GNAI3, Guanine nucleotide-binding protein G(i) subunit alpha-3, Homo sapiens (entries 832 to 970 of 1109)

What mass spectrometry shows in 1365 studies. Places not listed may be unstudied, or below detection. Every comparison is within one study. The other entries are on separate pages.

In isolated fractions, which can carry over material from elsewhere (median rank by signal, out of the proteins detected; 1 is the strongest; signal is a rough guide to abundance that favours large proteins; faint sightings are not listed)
PLB-985 cells, extracellular vesicles: no. 240 of 1500 (1 study)
H69AR cells, membranes: no. 190 of 830 (1 study)
Jurkat cells, extracellular vesicles: no. 360 of 3100 (2 studies, 260 to 470)
AGS cells, extracellular vesicles (Homo sapiens with Helicobacter pylori): no. 270 of 1600 (1 study)
DOK cells, migrasomes: no. 330 of 2300 (1 study)
cardiac progenitor cells, extracellular vesicles: no. 220 of 960 (2 studies, 140 to 300)
ascites, extracellular vesicles: no. 280 of 1500 (1 study)
K562 cells, mitochondria: no. 410 of 3100 (1 study)
BJ fibroblasts, protein aggregates: no. 290 of 1500 (1 study)
brain microvascular endothelial cells, extracellular vesicles: no. 290 of 1500 (1 study)
fetal cortex cerebroids, insoluble extracellular matrix fraction: no. 370 of 2500 (1 study)
subventricular zone, extracellular matrix: no. 210 of 700 (1 study)
SH-SY5Y cells, extracellular neuromelanin-like granules: no. 340 of 1900 (1 study)
red blood cells, membranes: no. 260 of 1100 (1 study)
PC-3 cells, extracellular vesicles: no. 250 of 1000 (1 study)
OVCAR-8 cells, cell surface: no. 290 of 1300 (1 study)
LoVo cells, extracellular vesicles: no. 360 of 2000 (1 study)
T24 cells, extracellular matrix: no. 240 of 880 (1 study)
HCT116 cells, membranes: no. 460 of 3100 (2 studies, 220 to 700)
RL95-2 cells, extracellular vesicles: no. 310 of 1400 (1 study)
K562 cells, lysosomes: no. 510 of 3700 (1 study)
brain microvascular endothelial cells, extracellular vesicles (Homo sapiens with Escherichia coli): no. 290 of 1200 (1 study)
MIA PaCa-2 cells, cell surface: no. 310 of 1300 (1 study)
induced pluripotent stem cells, mitochondria-enriched membranes: no. 490 of 3300 (1 study)
PANC-1 cells, extracellular vesicles: no. 430 of 2500 (1 study)
HT-1197 cells, amyloid fraction: no. 330 of 1500 (1 study)
AGS cells, extracellular vesicles: no. 330 of 1400 (1 study)
frontal cortex, extracellular matrix: no. 260 of 900 (1 study)
K562 cells, mitochondria soluble fraction: no. 410 of 2200 (1 study)
A549 cells, late endosomes (Homo sapiens with Influenza A virus): no. 750 of 7200 (1 study)
THP-1 macrophages, lipid droplets: no. 350 of 1600 (1 study)
saliva, extracellular vesicles: no. 300 of 1100 (1 study)
PANC-1 cells, cell surface: no. 340 of 1400 (1 study)
myoblasts, membranes: no. 500 of 3000 (1 study)
HEK293F cells, microsomes: no. 540 of 3500 (1 study)
MRC-5 cells, membranes: no. 480 of 2800 (1 study)
MCF7 cells, membrane and organelle fraction: no. 400 of 1800 (1 study)
SK-BR-3 cells, membranes: no. 470 of 2500 (1 study)
PNT2 cells, membranes: no. 540 of 3000 (1 study)
HEK293 cells, Sarkosyl-soluble fraction: no. 580 of 3300 (1 study)
A549 cells, early endosomes (Homo sapiens with Influenza A virus): no. 860 of 7400 (1 study)
N/TERT keratinocytes, cell surface: no. 540 of 2800 (1 study)
K562 cells, lysosomal insoluble fraction: no. 620 of 3600 (1 study)
virions (Human betaherpesvirus 5 with Homo sapiens): no. 550 of 2800 (1 study)
NCI-H358 cells in decellularized lung scaffold, extracellular matrix extract (Homo sapiens with Rattus norvegicus): no. 570 of 3000 (1 study)
white matter, extracellular vesicles: no. 620 of 3500 (1 study)
HepG2 cells, mitochondria: no. 440 of 1700 (1 study)
blood plasma, extracellular vesicles: no. 520 of 2300 (2 studies, 330 to 710)
HEK293F cells, cytoplasm: no. 820 of 5700 (1 study)
U2OS cells, chromatin: no. 650 of 3600 (2 studies, 280 to 1000)
HAP1 cells, mitochondria: no. 600 of 2700 (1 study)
HEK293 cells, mitochondria: no. 680 of 3400 (5 studies, 350 to 980)
REH cells, cell surface: no. 560 of 2300 (1 study)
16HBE14o- cells, microvesicles (Homo sapiens with Mycobacteroides abscessus): no. 800 of 4500 (1 study)
NCI-H358 tumoroids, extracellular matrix extract: no. 600 of 2500 (1 study)
HEK293T cells, mitochondria: no. 650 of 2800 (3 studies, 400 to 720)
MDA-MB-231 cells, membranes: no. 820 of 4300 (1 study)
kidney organoids, cellular fraction: no. 820 of 4100 (1 study)
skin, amyloid fibril extract: no. 560 of 1900 (1 study)
BV-173 cells, cell surface: no. 650 of 2500 (1 study)
HCT116 cells, nucleus: no. 900 of 4700 (1 study)
BEAS-2B cells, cytoplasm: no. 820 of 3800 (1 study)
Caco-2 cells, membranes: no. 700 of 2600 (1 study)
pancreatic cancer cell lines, nucleus: no. 720 of 2800 (1 study)
16HBE14o- cells, microvesicles: no. 860 of 3800 (1 study)
SEM cells, cell surface: no. 680 of 2400 (1 study)
MDA-MB-468 cells, culture medium: no. 700 of 2400 (1 study)
umbilical vein endothelial cells, mitochondria: no. 770 of 2900 (1 study)
SHEP21N cells, membranes: no. 840 of 3200 (1 study)
IMR-90 cells, insoluble fraction: no. 1300 of 7300 (1 study)
plasma cells, cell surface: no. 890 of 3500 (1 study)
L363 cells, cell surface: no. 820 of 3000 (1 study)
HCT116 cells, mitochondria: no. 790 of 2700 (1 study)
metastatic melanoma tissue, extracellular vesicles: no. 1200 of 6000 (1 study)
KE-37 cells, centrosomes: no. 860 of 3000 (1 study)
AMO-1 cells, cell surface: no. 930 of 3400 (1 study)
pancreatic cancer cell lines, cell surface: no. 1100 of 3600 (1 study)
spinal cord, synaptoneurosomes: no. 1300 of 5500 (1 study)
cerebral cortex, microvessels: no. 1400 of 6100 (1 study)
Huh7 cells, nucleus: no. 1300 of 4200 (1 study)
iPSC-derived cardiac fibroblast matrix, decellularized extracellular matrix: no. 1500 of 5700 (1 study)
engineered vascular tissue, ECM-enriched extract (guanidine): no. 2300 of 7800 (1 study)

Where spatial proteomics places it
plasma membrane: U2OS cells, Flp-In 293 cells, MRC-5 cells, fibroblasts, HFFF2 cells, HCC827 cells, NCI-H322 cells, HEK293 cells, THP-1 cells, iNeurons, CFBE41o- cells, A549 cells

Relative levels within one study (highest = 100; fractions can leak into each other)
thyroid cancer cells 100, biliary tract cancer cell lines 94, central nervous system cancer cell lines 77, upper aerodigestive tract cancer cell lines 71, down to prostate cancer cell lines 32
hCMEC/D3 cells plasma membrane 100, HBMEC/ciB cells plasma membrane 58, hCMEC/D3 cells crude membranes 53, HBMEC/ciB cells crude membranes 31
BT-20 cells 100, SUM149PT cells 60, HCC38 cells 59, MDA-MB-157 cells 59, down to T47D cells 44
Kupffer cells 100, hepatic stellate cells 69, hepatocytes 20, liver sinusoidal endothelial cells 18
REH cells cell surface 100, BV-173 cells cell surface 70, SEM cells cell surface 66, SUP-B15 cells cell surface 49, down to BEL-1 cells cell surface 26
HL-60 cells 100, U-937 cells 73, UT-7 cells 72, MOLM-13 cells 68, down to ME-1 cells 21
RPMI-7951 cells 100, SH-4 cells 91, G-361 cells 65, SK-MEL-3 cells 55, down to SK-MEL-1 cells 21
TALL-104 cells 100, COG-LL-355h cells 96, MHH-CALL-4 cells 88, COG-LL-402h cells 84, down to LC4-1 cells 26
MCF7 cells extracellular vesicles 100, MDA-MB-453 cells extracellular vesicles 49, ZR-75 cells extracellular vesicles 39, MDA-MB-231 cells extracellular vesicles 18
KYSE-270 cells 100, SU.86.86 cells 63, COR-L24 cells 44, TT cells 19
fractions of trophectoderm stem cells: extracellular vesicles 100, whole 9
U2OS cells 100, HCT116 cells 63, HEK293T cells 58, RPE1 cells 54
SNU-387 cells 100, HLE cells 46, HLF cells 46, SNU-182 cells 35, down to PH5CH hepatocytes 26
A431 cells 100, SK-MEL-2 cells 56, BLM cells 43, MCF7 cells 42, down to Jurkat cells 20
U266 cells extracellular vesicles 100, H929 cells extracellular vesicles 35, MM.1S cells extracellular vesicles 26
AsPC-1 cells 100, HPAC cells 99, Panc 10.05 cells 85, SW1990 cells 71, down to PANC-1 cells 50
SNU-387 cells 100, HLE cells 47, HLF cells 46, PH5CM-LTb1 cells 39, down to PH5CH cells 26
GIN31 cells 100, GIN8 cells 61, astrocytes 52, GIN28 cells 47
SK-OV-3 cells 100, JHOC-5 cells 99, ES-2 cells 66, CaOV3 cells 65, down to A2780 cells 35
fractions of DiFi cells: extracellular vesicles 100, heavy extracellular vesicles 13

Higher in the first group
PeS-9 (4 µM, 48 h) vs DMSO vehicle [human 22Rv1 prostate cancer cells]: 2.1x (n=3)
osteogenic induction for 14 days vs growth medium (day 0), mock control cells [human ASC/TERT1 adipose-derived mesenchymal stem cells carrying an empty vector]: 2.5x (n=3)
7 days storage vs immediate processing, citrate tube [large extracellular vesicles isolated from blood plasma of healthy adults]: 6x (n=3)
BT-549 triple-negative breast cancer cells vs non-tumorigenic MCF-10A cells [human BT-549 breast cancer cells vs human MCF-10A breast epithelial cells]: 1.8x (n=9)
day 43 vs day 0 of differentiation [human cerebral organoids derived from stem cells]: 1.3x (n=4)
day 70 vs day 0 of differentiation [human cerebral organoids derived from stem cells]: 1.3x (n=4)
differentiated cells vs stem cells [differentiated epithelial cells of human colon organoids grown in vitro vs stem cells of human colon organoids grown in vitro]: 1.5x (n=3)
cortical organoids (IDMA medium) vs undifferentiated iPSCs [10-week cortical organoids differentiated from human induced pluripotent stem cells vs human induced pluripotent stem cells (UCLiOO017-A-1 line)]: 2.9x (n=3)
cortical organoids (BrainPhys medium) vs undifferentiated iPSCs [10-week cortical organoids differentiated from human induced pluripotent stem cells vs human induced pluripotent stem cells (UCLiOO017-A-1 line)]: 3.9x (n=3)
14 days of differentiation (PBS) vs undifferentiated [human neural stem cells differentiated in culture for 14 days vs human neural stem cells in culture]: 2.1x (n=3)
5 µM FRB44 vs untreated [patient-derived GNS166 glioma stem cells cultured as adherent neural stem cell cultures]: 1.5x (n=4)
gefitinib-resistant HCC827/GR vs parental HCC827 [human HCC827 lung adenocarcinoma cells]: 1.6x (n=3)
MG132 vs DMSO in complete medium [human HEK293T cells]: 3.9x (n=4)
MG132 vs DMSO in cysteine-free medium [human HEK293T cells]: 4.2x (n=4)
LYSET knockout vs wild type [lysosomes purified from human HEK293T cells]: 1.6x (n=3)
day 12 of hepatogenic differentiation vs day 0 undifferentiated [human induced pluripotent stem cells undergoing hepatogenic differentiation]: 1.5x (n=4)
day 7 vs day 0 of differentiation [human imBMEP-A immortalized bone marrow erythroid progenitor cells]: 2.2x (n=8)
serum starvation (0.01% FBS, 1 day) vs complete medium [proliferative early-passage human IMR90 lung fibroblasts]: 1.6x (n=3)
day 4 vs day 0 of neuronal differentiation [H9 human embryonic stem cells differentiating into induced neurons by NGN2 induction]: 1.3x (n=2)
day 6 vs day 0 of neuronal differentiation [H9 human embryonic stem cells differentiating into induced neurons by NGN2 induction]: 1.4x (n=2)
day 8 vs day 0 of neuronal differentiation [H9 human embryonic stem cells differentiating into induced neurons by NGN2 induction]: 2.5x (n=2)
day 10 vs day 0 of neuronal differentiation [H9 human embryonic stem cells differentiating into induced neurons by NGN2 induction]: 2.4x (n=2); this study has 2 more such comparisons
day 40 neurons vs undifferentiated iPSCs [human iPSC-derived NGN2-induced glial-free excitatory neurons (igNeurons) differentiated from iPSCs]: 3.4x (n=3)
day 7 of neuronal induction vs undifferentiated iPSCs [human iPSC-derived cells carrying doxycycline-inducible NGN2, cultured feeder-free]: 1.8x (n=3)
day 14 of neuronal induction vs undifferentiated iPSCs [human iPSC-derived cells carrying doxycycline-inducible NGN2, cultured feeder-free]: 2.1x (n=3)
day 7 of neuronal differentiation vs undifferentiated iPSCs [human KOLF2.1J iPSCs differentiated into neurons in culture]: 2.1x (n=5)
day 10 of neuronal differentiation vs undifferentiated iPSCs [human KOLF2.1J iPSCs differentiated into neurons in culture]: 2.2x (n=5)
day 14 of neuronal differentiation vs undifferentiated iPSCs [human KOLF2.1J iPSCs differentiated into neurons in culture]: 2.1x (n=5)
day 21 of neuronal differentiation vs undifferentiated iPSCs [human KOLF2.1J iPSCs differentiated into neurons in culture]: 2.4x (n=5)
day 28 of neuronal differentiation vs undifferentiated iPSCs [human KOLF2.1J iPSCs differentiated into neurons in culture]: 2.3x (n=5)
day 7 of differentiation vs day 0 iPSCs [human Ff-I01 iPSCs differentiated into hepatocyte-like cells in 2D culture]: 1.5x (n=3)
day 9 of differentiation vs day 0 iPSCs [human Ff-I01 iPSCs differentiated into hepatocyte-like cells in 2D culture]: 1.4x (n=3)
day 11 of differentiation vs day 0 iPSCs [human Ff-I01 iPSCs differentiated into hepatocyte-like cells in 2D culture]: 1.4x (n=3)
day 13 of differentiation vs day 0 iPSCs [human Ff-I01 iPSCs differentiated into hepatocyte-like cells in 2D culture]: 1.9x (n=3); this study has 2 more such comparisons
chronic BRAF-inhibitor resistant vs parental, both DMSO-treated [human K029A melanoma cells]: 1.4x (n=3)
pitavastatin plus GGPP vs pitavastatin alone, in BRAF-inhibitor resistant cells [human K029A melanoma cells]: 1.4x (n=3)